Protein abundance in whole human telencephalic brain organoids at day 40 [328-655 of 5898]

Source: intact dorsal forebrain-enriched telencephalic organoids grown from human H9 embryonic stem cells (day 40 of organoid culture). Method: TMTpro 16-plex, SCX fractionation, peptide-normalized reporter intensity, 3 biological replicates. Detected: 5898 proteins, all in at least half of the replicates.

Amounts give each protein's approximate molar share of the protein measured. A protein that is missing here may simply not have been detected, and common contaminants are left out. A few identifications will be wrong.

328. CD59 (CD59 glycoprotein)  0.054%
329. DDX1 (ATP-dependent RNA helicase DDX1)  0.054%
330. DDX5 (Probable ATP-dependent RNA helicase DDX5)  0.054%
331. HINT1 (Adenosine 5'-monophosphoramidase HINT1)  0.054%
332. RUVBL2 (RuvB-like 2)  0.054%
333. CDC42 (Cell division control protein 42 homolog)  0.054%
334. HNRNPA1 (Heterogeneous nuclear ribonucleoprotein A1)  0.054%
335. HMGN4 (High mobility group nucleosome-binding domain-containing protein 4)  0.053%
336. BCAP31 (B-cell receptor-associated protein 31)  0.053%
337. RBBP4 (Histone-binding protein RBBP4)  0.053%
338. H3-7 (Histone H3-7)  0.053%
339. EIF3J (Eukaryotic translation initiation factor 3 subunit J)  0.053%
340. ANXA6 (Annexin A6)  0.053%
341. API5 (Apoptosis inhibitor 5)  0.053%
342. TMX1 (Thioredoxin-related transmembrane protein 1)  0.052%
343. PRMT1 (Protein arginine N-methyltransferase 1)  0.052%
344. ARL3 (ADP-ribosylation factor-like protein 3)  0.052%
345. PSMC4 (26S proteasome regulatory subunit 6B)  0.052%
346. PLS3 (Plastin-3)  0.052%
347. RUVBL1 (RuvB-like 1)  0.052%
348. EFHD2 (EF-hand domain-containing protein D2)  0.052%
349. BTF3L4 (Transcription factor BTF3 homolog 4)  0.051%
350. CAPZA2 (F-actin-capping protein subunit alpha-2)  0.051%
351. MCM2 (DNA replication licensing factor MCM2)  0.051%
352. CRKL (Crk-like protein)  0.051%
353. MAP2 (Microtubule-associated protein 2)  0.051%
354. NARS1 (Asparagine--tRNA ligase, cytoplasmic)  0.051%
355. NME1 (Nucleoside diphosphate kinase A)  0.051%
356. LMNB2 (Lamin-B2)  0.051%
357. CPSF6 (Cleavage and polyadenylation specificity factor subunit 6)  0.051%
358. PFDN4 (Prefoldin subunit 4)  0.051%
359. DTYMK (Thymidylate kinase)  0.05%
360. NDUFA4 (Cytochrome c oxidase subunit NDUFA4)  0.05%
361. SLC2A1 (Solute carrier family 2, facilitated glucose transporter member 1)  0.05%
362. CFL2 (Cofilin-2)  0.05%
363. SEC61B (Protein transport protein Sec61 subunit beta)  0.05%
364. ATP5F1C (ATP synthase F(1) complex subunit gamma, mitochondrial)  0.05%
365. PSAP (Prosaposin)  0.05%
366. PSMD3 (26S proteasome non-ATPase regulatory subunit 3)  0.05%
367. DDB1 (DNA damage-binding protein 1)  0.05%
368. CKAP4 (Cytoskeleton-associated protein 4)  0.05%
369. EEF1B2 (Elongation factor 1-beta)  0.05%
370. FLNA (Filamin-A)  0.05%
371. GPX1 (Glutathione peroxidase 1)  0.05%
372. RIDA (2-iminobutanoate/2-iminopropanoate deaminase)  0.05%
373. SF3B2 (Splicing factor 3B subunit 2)  0.049%
374. LUC7L3 (Luc7-like protein 3)  0.049%
375. ATP5ME (ATP synthase F(0) complex subunit e, mitochondrial)  0.049%
376. SMC1A (Structural maintenance of chromosomes protein 1A)  0.049%
377. PHB1 (Prohibitin 1)  0.049%
378. PSMA6 (Proteasome subunit alpha type-6)  0.049%
379. HSPB1 (Heat shock protein beta-1)  0.049%
380. MAT2A (S-adenosylmethionine synthase isoform type-2)  0.049%
381. ACO2 (Aconitate hydratase, mitochondrial)  0.049%
382. SNU13 (NHP2-like protein 1)  0.049%
383. YWHAB (14-3-3 protein beta/alpha)  0.048%
384. GRB2 (Growth factor receptor-bound protein 2)  0.048%
385. PDIA4 (Protein disulfide-isomerase A4)  0.048%
386. HSD17B10 (3-hydroxyacyl-CoA dehydrogenase type-2)  0.048%
387. MDH2 (Malate dehydrogenase, mitochondrial)  0.048%
388. UBE2L3 (Ubiquitin-conjugating enzyme E2 L3)  0.048%
389. NPEPPS (Puromycin-sensitive aminopeptidase)  0.048%
390. NES (Nestin)  0.048%
391. RPA3 (Replication protein A 14 kDa subunit)  0.048%
392. DCTN2 (Dynactin subunit 2)  0.048%
393. TPD52L2 (Tumor protein D54)  0.048%
394. CETN2 (Centrin-2)  0.047%
395. ZRANB2 (Zinc finger Ran-binding domain-containing protein 2)  0.047%
396. APMAP (Adipocyte plasma membrane-associated protein)  0.047%
397. ETFB (Electron transfer flavoprotein subunit beta)  0.047%
398. ALDH7A1 (Alpha-aminoadipic semialdehyde dehydrogenase)  0.047%
399. THRAP3 (Thyroid hormone receptor-associated protein 3)  0.047%
400. RTCB (RNA-splicing ligase RtcB homolog)  0.047%
401. VAT1L (Synaptic vesicle membrane protein VAT-1 homolog-like)  0.047%
402. CORO1C (Coronin-1C)  0.047%
403. PSMB3 (Proteasome subunit beta type-3)  0.047%
404. CAP1 (Adenylyl cyclase-associated protein 1)  0.047%
405. PRDX4 (Peroxiredoxin-4)  0.047%
406. CLTC (Clathrin heavy chain 1)  0.047%
407. ANP32E (Acidic leucine-rich nuclear phosphoprotein 32 family member E)  0.046%
408. NEDD8 (Ubiquitin-like protein NEDD8)  0.046%
409. MESD (LRP chaperone MESD)  0.046%
410. CLNS1A (Methylosome subunit pICln)  0.046%
411. SUPT16H (FACT complex subunit SPT16)  0.046%
412. NCBP2 (Nuclear cap-binding protein subunit 2)  0.046%
413. VTA1 (Vacuolar protein sorting-associated protein VTA1 homolog)  0.046%
414. DPM3 (Dolichol-phosphate mannosyltransferase subunit 3)  0.046%
415. MSN (Moesin)  0.046%
416. CSNK2A1 (Casein kinase II subunit alpha)  0.046%
417. FAM107B (Protein FAM107B)  0.046%
418. PSMD4 (26S proteasome non-ATPase regulatory subunit 4)  0.046%
419. EIF2S2 (Eukaryotic translation initiation factor 2 subunit 2)  0.046%
420. RBMX (RNA-binding motif protein, X chromosome)  0.046%
421. TCEA1 (Transcription elongation factor A protein 1)  0.046%
422. PCMT1 (Protein-L-isoaspartate(D-aspartate) O-methyltransferase)  0.045%
423. ATP2A2 (Sarcoplasmic/endoplasmic reticulum calcium ATPase 2)  0.045%
424. ATP6V1E1 (V-type proton ATPase subunit E 1)  0.045%
425. GTF2I (General transcription factor II-I)  0.045%
426. PPP1R2 (Protein phosphatase inhibitor 2)  0.045%
427. RSL1D1 (Ribosomal L1 domain-containing protein 1)  0.045%
428. DNAJB1 (DnaJ homolog subfamily B member 1)  0.045%
429. ACBD7 (Acyl-CoA-binding domain-containing protein 7)  0.045%
430. PAFAH1B1 (Platelet-activating factor acetylhydrolase IB subunit beta)  0.045%
431. SFXN1 (Sideroflexin-1)  0.045%
432. BZW1 (eIF5-mimic protein 2)  0.045%
433. PSMC5 (26S proteasome regulatory subunit 8)  0.045%
434. NUDT21 (Cleavage and polyadenylation specificity factor subunit 5)  0.045%
435. PSMD6 (26S proteasome non-ATPase regulatory subunit 6)  0.045%
436. PDCD5 (Programmed cell death protein 5)  0.045%
437. DNAJC9 (DnaJ homolog subfamily C member 9)  0.045%
438. UQCRC2 (Cytochrome b-c1 complex subunit 2, mitochondrial)  0.045%
439. TFG (Protein TFG)  0.045%
440. SARNP (SAP domain-containing ribonucleoprotein)  0.045%
441. CHMP4B (Charged multivesicular body protein 4b)  0.045%
442. CZIB (CXXC motif containing zinc binding protein)  0.045%
443. UBL5 (Ubiquitin-like protein 5)  0.045%
444. PRKDC (DNA-dependent protein kinase catalytic subunit)  0.045%
445. RANGAP1 (Ran GTPase-activating protein 1)  0.044%
446. MTHFD1 (C-1-tetrahydrofolate synthase, cytoplasmic)  0.044%
447. CD99 (CD99 antigen)  0.044%
448. EWSR1 (RNA-binding protein EWS)  0.044%
449. RBM39 (RNA-binding protein 39)  0.044%
450. FASN (Fatty acid synthase)  0.044%
451. SF3A1 (Splicing factor 3A subunit 1)  0.044%
452. USP5 (Ubiquitin carboxyl-terminal hydrolase 5)  0.044%
453. HNRNPF (Heterogeneous nuclear ribonucleoprotein F)  0.044%
454. LASP1 (LIM and SH3 domain protein 1)  0.044%
455. CDC37 (Hsp90 co-chaperone Cdc37)  0.044%
456. PDIA3 (Protein disulfide-isomerase A3)  0.044%
457. EIF2S3 (Eukaryotic translation initiation factor 2 subunit 3)  0.044%
458. GSTO1 (Glutathione S-transferase omega-1)  0.044%
459. IGF2BP2 (Insulin-like growth factor 2 mRNA-binding protein 2)  0.044%
460. ACP1 (Low molecular weight phosphotyrosine protein phosphatase)  0.044%
461. UQCRH (Cytochrome b-c1 complex subunit 6, mitochondrial)  0.044%
462. SLIRP (SRA stem-loop-interacting RNA-binding protein, mitochondrial)  0.044%
463. RAB14 (Ras-related protein Rab-14)  0.044%
464. PSMA4 (Proteasome subunit alpha type-4)  0.044%
465. RPN1 (Dolichyl-diphosphooligosaccharide--protein glycosyltransferase subunit 1)  0.044%
466. SF3B1 (Splicing factor 3B subunit 1)  0.044%
467. GRHPR (Glyoxylate reductase/hydroxypyruvate reductase)  0.043%
468. DYNLRB1 (Dynein light chain roadblock-type 1)  0.043%
469. NSFL1C (NSFL1 cofactor p47)  0.043%
470. DCTPP1 (dCTP pyrophosphatase 1)  0.043%
471. PSME1 (Proteasome activator complex subunit 1)  0.043%
472. HADH (Hydroxyacyl-coenzyme A dehydrogenase, mitochondrial)  0.043%
473. ENAH (Protein enabled homolog)  0.043%
474. EIF4B (Eukaryotic translation initiation factor 4B)  0.043%
475. PSMD12 (26S proteasome non-ATPase regulatory subunit 12)  0.043%
476. VAT1 (Synaptic vesicle membrane protein VAT-1 homolog)  0.043%
477. EIF3A (Eukaryotic translation initiation factor 3 subunit A)  0.043%
478. PFDN6 (Prefoldin subunit 6)  0.043%
479. ATP5MK (ATP synthase F(0) complex subunit k, mitochondrial)  0.043%
480. GSTM2 (Glutathione S-transferase Mu 2)  0.043%
481. TOP1 (DNA topoisomerase 1)  0.042%
482. RCC2 (Protein RCC2)  0.042%
483. PFDN1 (Prefoldin subunit 1)  0.042%
484. GPS1 (COP9 signalosome complex subunit 1)  0.042%
485. PGRMC2 (Membrane-associated progesterone receptor component 2)  0.042%
486. ATP5PF (ATP synthase peripheral stalk subunit F6, mitochondrial)  0.042%
487. ACOT7 (Cytosolic acyl coenzyme A thioester hydrolase)  0.042%
488. PSPC1 (Paraspeckle component 1)  0.042%
489. ARL6IP5 (PRA1 family protein 3)  0.042%
490. FEN1 (Flap endonuclease 1)  0.042%
491. AASDHPPT (L-aminoadipate-semialdehyde dehydrogenase-phosphopantetheinyl transferase)  0.042%
492. PDHB (Pyruvate dehydrogenase E1 component subunit beta, mitochondrial)  0.042%
493. ATP5PO (ATP synthase peripheral stalk subunit OSCP, mitochondrial)  0.042%
494. TOMM22 (Mitochondrial import receptor subunit TOM22 homolog)  0.042%
495. KIF5B (Kinesin-1 heavy chain)  0.042%
496. CALR (Calreticulin)  0.042%
497. SEPTIN9 (Septin-9)  0.042%
498. UBA2 (SUMO-activating enzyme subunit 2)  0.042%
499. ERP29 (Endoplasmic reticulum resident protein 29)  0.042%
500. NAA50 (N-alpha-acetyltransferase 50)  0.042%
501. CSE1L (Exportin-2)  0.041%
502. MTDH (Protein LYRIC)  0.041%
503. AKR1A1 (Aldo-keto reductase family 1 member A1)  0.041%
504. THYN1 (Thymocyte nuclear protein 1)  0.041%
505. BCLAF1 (Bcl-2-associated transcription factor 1)  0.041%
506. RBM3 (RNA-binding protein 3)  0.041%
507. CCAR2 (Cell cycle and apoptosis regulator protein 2)  0.041%
508. ECHS1 (Enoyl-CoA hydratase, mitochondrial)  0.041%
509. CMPK1 (UMP-CMP kinase)  0.041%
510. DLD (Dihydrolipoyl dehydrogenase, mitochondrial)  0.041%
511. CYB5A (Cytochrome b5)  0.041%
512. PSMA2 (Proteasome subunit alpha type-2)  0.041%
513. PUF60 (Poly(U)-binding-splicing factor PUF60)  0.041%
514. HADHA (Trifunctional enzyme subunit alpha, mitochondrial)  0.041%
515. TXNDC17 (Thioredoxin domain-containing protein 17)  0.041%
516. ATP5PB (ATP synthase peripheral stalk subunit b, mitochondrial)  0.041%
517. DHX15 (ATP-dependent RNA helicase DHX15)  0.041%
518. ATP5IF1 (ATPase inhibitor, mitochondrial)  0.041%
519. AK2 (Adenylate kinase 2, mitochondrial)  0.041%
520. HADHB (Trifunctional enzyme subunit beta, mitochondrial)  0.041%
521. VAPB (Vesicle-associated membrane protein-associated protein B/C)  0.041%
522. ATP5MF (ATP synthase F(0) complex subunit f, mitochondrial)  0.041%
523. BLMH (Bleomycin hydrolase)  0.04%
524. MAP4 (Microtubule-associated protein 4)  0.04%
525. INA (Alpha-internexin)  0.04%
526. RTN4 (Reticulon-4)  0.04%
527. HDAC2 (Histone deacetylase 2)  0.04%
528. CTSD (Cathepsin D)  0.04%
529. TALDO1 (Transaldolase)  0.04%
530. ESD (S-formylglutathione hydrolase)  0.04%
531. HNRNPUL1 (Heterogeneous nuclear ribonucleoprotein U-like protein 1)  0.04%
532. CNN2 (Calponin-2)  0.04%
533. BDH2 (Dehydrogenase/reductase SDR family member 6)  0.04%
534. HP1BP3 (Heterochromatin protein 1-binding protein 3)  0.04%
535. LRRC47 (Leucine-rich repeat-containing protein 47)  0.04%
536. NNT (NAD(P) transhydrogenase, mitochondrial)  0.04%
537. PPP2R1A (Serine/threonine-protein phosphatase 2A 65 kDa regulatory subunit A alpha isoform)  0.04%
538. DCTN3 (Dynactin subunit 3)  0.04%
539. ISYNA1 (Inositol-3-phosphate synthase 1)  0.04%
540. PSMD11 (26S proteasome non-ATPase regulatory subunit 11)  0.04%
541. DYNC1LI1 (Cytoplasmic dynein 1 light intermediate chain 1)  0.04%
542. PGM1 (Phosphoglucomutase-1)  0.04%
543. ATP5MG (ATP synthase F(0) complex subunit g, mitochondrial)  0.04%
544. LANCL1 (Glutathione S-transferase LANCL1)  0.04%
545. PSMD2 (26S proteasome non-ATPase regulatory subunit 2)  0.04%
546. CHMP1A (Charged multivesicular body protein 1a)  0.04%
547. PPM1G (Protein phosphatase 1G)  0.039%
548. CALB2 (Calretinin)  0.039%
549. LSM3 (U6 snRNA-associated Sm-like protein LSm3)  0.039%
550. NPC2 (NPC intracellular cholesterol transporter 2)  0.039%
551. IGF2BP3 (Insulin-like growth factor 2 mRNA-binding protein 3)  0.039%
552. EIF2S1 (Eukaryotic translation initiation factor 2 subunit 1)  0.039%
553. MCM7 (DNA replication licensing factor MCM7)  0.039%
554. AK1 (Adenylate kinase isoenzyme 1)  0.039%
555. RPA2 (Replication protein A 32 kDa subunit)  0.039%
556. HNRNPH1 (Heterogeneous nuclear ribonucleoprotein H)  0.039%
557. KARS1 (Lysine--tRNA ligase)  0.039%
558. SMARCA5 (SWI/SNF-related matrix-associated actin-dependent regulator of chromatin subfamily A member 5)  0.039%
559. GNG12 (Guanine nucleotide-binding protein G(I)/G(S)/G(O) subunit gamma-12)  0.039%
560. DDAH1 (N(G),N(G)-dimethylarginine dimethylaminohydrolase 1)  0.039%
561. UBE2K (Ubiquitin-conjugating enzyme E2 K)  0.039%
562. CCT6A (T-complex protein 1 subunit zeta)  0.039%
563. SHMT2 (Serine hydroxymethyltransferase, mitochondrial)  0.039%
564. DCTN6 (Dynactin subunit 6)  0.039%
565. ARPP19 (cAMP-regulated phosphoprotein 19)  0.039%
566. TAGLN3 (Transgelin-3)  0.039%
567. MRPS17 (Small ribosomal subunit protein uS17m)  0.039%
568. RPL13A (Large ribosomal subunit protein uL13)  0.039%
569. ATP6V1F (V-type proton ATPase subunit F)  0.039%
570. ALDOC (Fructose-bisphosphate aldolase C)  0.039%
571. RBM12 (RNA-binding protein 12)  0.039%
572. DDX3X (ATP-dependent RNA helicase DDX3X)  0.038%
573. LUC7L2 (Putative RNA-binding protein Luc7-like 2)  0.038%
574. ALYREF (THO complex subunit 4)  0.038%
575. FDPS (Farnesyl pyrophosphate synthase)  0.038%
576. NUDT3 (Diphosphoinositol polyphosphate phosphohydrolase 1)  0.038%
577. CNN3 (Calponin-3)  0.038%
578. CYB5B (Cytochrome b5 type B)  0.038%
579. PPIB (Peptidyl-prolyl cis-trans isomerase B)  0.038%
580. DAZAP1 (DAZ-associated protein 1)  0.038%
581. NDUFA12 (NADH dehydrogenase [ubiquinone] 1 alpha subcomplex subunit 12)  0.038%
582. LTA4H (Leukotriene A-4 hydrolase)  0.038%
583. ARCN1 (Coatomer subunit delta)  0.038%
584. TXNDC12 (Thioredoxin domain-containing protein 12)  0.038%
585. NUMA1 (Nuclear mitotic apparatus protein 1)  0.038%
586. PSMC1 (26S proteasome regulatory subunit 4)  0.038%
587. LSM14A (Protein LSM14 homolog A)  0.038%
588. IRGQ (Immunity-related GTPase family Q protein)  0.038%
589. ALDH9A1 (4-trimethylaminobutyraldehyde dehydrogenase)  0.038%
590. CNPY2 (Protein canopy homolog 2)  0.038%
591. UBXN1 (UBX domain-containing protein 1)  0.037%
592. EIF3B (Eukaryotic translation initiation factor 3 subunit B)  0.037%
593. CIRBP (Cold-inducible RNA-binding protein)  0.037%
594. TUBB3 (Tubulin beta-3 chain)  0.037%
595. STRAP (Serine-threonine kinase receptor-associated protein)  0.037%
596. TPM4 (Tropomyosin alpha-4 chain)  0.037%
597. IST1 (IST1 homolog)  0.037%
598. EIF5 (Eukaryotic translation initiation factor 5)  0.037%
599. DENR (Density-regulated protein)  0.037%
600. THUMPD1 (THUMP domain-containing protein 1)  0.037%
601. NOP58 (Nucleolar protein 58)  0.037%
602. SNRNP40 (U5 small nuclear ribonucleoprotein 40 kDa protein)  0.037%
603. NDUFA7 (NADH dehydrogenase [ubiquinone] 1 alpha subcomplex subunit 7)  0.037%
604. MCM6 (DNA replication licensing factor MCM6)  0.037%
605. MCM5 (DNA replication licensing factor MCM5)  0.037%
606. SSBP1 (Single-stranded DNA-binding protein, mitochondrial)  0.037%
607. SAP18 (Histone deacetylase complex subunit SAP18)  0.037%
608. SARS1 (Serine--tRNA ligase, cytoplasmic)  0.037%
609. FH (Fumarate hydratase, mitochondrial)  0.037%
610. PFDN2 (Prefoldin subunit 2)  0.037%
611. CDV3 (Protein CDV3 homolog)  0.037%
612. SNRPB2 (U2 small nuclear ribonucleoprotein B'')  0.037%
613. KDM1A (Lysine-specific histone demethylase 1A)  0.037%
614. SMC3 (Structural maintenance of chromosomes protein 3)  0.037%
615. DAP (Death-associated protein 1)  0.037%
616. RAB18 (Ras-related protein Rab-18)  0.037%
617. QKI (KH domain-containing RNA-binding protein QKI)  0.037%
618. SPTAN1 (Spectrin alpha chain, non-erythrocytic 1)  0.037%
619. RAB11B (Ras-related protein Rab-11B)  0.036%
620. MYL12B (Myosin regulatory light chain 12B)  0.036%
621. IMMT (MICOS complex subunit MIC60)  0.036%
622. UBAP2L (Ubiquitin-associated protein 2-like)  0.036%
623. GNAO1 (Guanine nucleotide-binding protein G(o) subunit alpha)  0.036%
624. COA5 (Cytochrome c oxidase assembly factor 5)  0.036%
625. NTPCR (Cancer-related nucleoside-triphosphatase)  0.036%
626. PSMC3 (26S proteasome regulatory subunit 6A)  0.036%
627. SRRT (Serrate RNA effector molecule homolog)  0.036%
628. MLEC (Malectin)  0.036%
629. HSPH1 (Heat shock protein 105 kDa)  0.036%
630. COX5B (Cytochrome c oxidase subunit 5B, mitochondrial)  0.036%
631. PIN1 (Peptidyl-prolyl cis-trans isomerase NIMA-interacting 1)  0.036%
632. BAX (Apoptosis regulator BAX)  0.036%
633. LMNB1 (Lamin-B1)  0.036%
634. G3BP2 (Ras GTPase-activating protein-binding protein 2)  0.036%
635. RBM25 (RNA-binding protein 25)  0.036%
636. AP3S1 (AP-3 complex subunit sigma-1)  0.036%
637. 0000001 (dTomato)  0.036%
638. NSDHL (Sterol-4-alpha-carboxylate 3-dehydrogenase, decarboxylating)  0.036%
639. STXBP1 (Syntaxin-binding protein 1)  0.036%
640. EIF3C (Eukaryotic translation initiation factor 3 subunit C)  0.036%
641. VBP1 (Prefoldin subunit 3)  0.036%
642. TRAPPC3 (Trafficking protein particle complex subunit 3)  0.036%
643. WDR1 (WD repeat-containing protein 1)  0.036%
644. MSH2 (DNA mismatch repair protein Msh2)  0.036%
645. NDUFB10 (NADH dehydrogenase [ubiquinone] 1 beta subcomplex subunit 10)  0.036%
646. CNBP (CCHC-type zinc finger nucleic acid binding protein)  0.035%
647. IPO5 (Importin-5)  0.035%
648. TPPP3 (Tubulin polymerization-promoting protein family member 3)  0.035%
649. GSTM3 (Glutathione S-transferase Mu 3)  0.035%
650. CAPZA1 (F-actin-capping protein subunit alpha-1)  0.035%
651. EIF4H (Eukaryotic translation initiation factor 4H)  0.035%
652. PSMB5 (Proteasome subunit beta type-5)  0.035%
653. YBX1 (Y-box-binding protein 1)  0.035%
654. PDCD6IP (Programmed cell death 6-interacting protein)  0.035%
655. ZYX (Zyxin)  0.035%